Title: PRDX4 (thioredoxin-dependent peroxiredoxin), Felis catus [A0A5F5XS51]

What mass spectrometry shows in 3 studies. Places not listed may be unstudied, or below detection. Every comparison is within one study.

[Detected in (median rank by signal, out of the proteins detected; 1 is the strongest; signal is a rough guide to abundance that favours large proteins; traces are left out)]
• oocytes	#180 of 3200 (1 study)
• renal medulla	#990 of 2400 (1 study)
• renal cortex	#1100 of 2600 (1 study)
• connective tissue	#1000 of 1800 (1 study)
• skeletal muscle	#1200 of 2100 (1 study)